## zgc:63587 Uncharacterized protein LOC393431, Danio rerio

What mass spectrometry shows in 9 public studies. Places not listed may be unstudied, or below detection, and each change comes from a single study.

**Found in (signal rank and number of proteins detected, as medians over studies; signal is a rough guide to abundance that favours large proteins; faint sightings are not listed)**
PAC2 cells — #420 of 6400 (1 study)
sperm — #870 of 4700 (1 study)
embryo — #1200 of 5700 (2 studies, 870 to 1600)
liver — #1400 of 5200 (1 study)
larval trunk — #1700 of 5700 (1 study)
larva — #2000 of 6000 (1 study)
atrium — #2500 of 5300 (1 study)
ventricle — #2700 of 5000 (1 study)

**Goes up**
whole eyes of adult zebrafish | bbs1 knockout vs wild type | quantified only in bbs1 knockout (n=4)